# BSD2 Metal homeostatis protein BSD2 in Saccharomyces cerevisiae

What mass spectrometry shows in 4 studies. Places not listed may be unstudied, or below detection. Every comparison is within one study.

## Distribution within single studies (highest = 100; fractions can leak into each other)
- fractions of cultured cells: 24,000 g pellet 100, 12,000 g pellet 75, 6,000 g pellet 32, 78,000 g pellet 29

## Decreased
- Zeocin vs untreated, in wild-type cells — whole-cell extract of alpha-factor G1-arrested Saccharomyces cerevisiae cells — 1.4× (n=3)
- Zeocin vs untreated, in arp8 deletion cells — whole-cell extract of alpha-factor G1-arrested Saccharomyces cerevisiae cells — 1.5× (n=3)
- desiccated and rehydrated soluble fraction vs total lysate — clarified lysate of Saccharomyces cerevisiae BY4742 cells from log-phase culture — 1.6× (n=3)

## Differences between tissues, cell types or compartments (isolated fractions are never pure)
- Elo3-isolated ER membranes vs whole cell lysate — Saccharomyces cerevisiae cells expressing Elo3 bait grown in SCD complete medium — 11× higher (n=3)
- Rtn1-isolated ER membranes vs whole cell lysate — Saccharomyces cerevisiae cells expressing Rtn1 bait grown in SCD complete medium — 9.4× higher (n=3)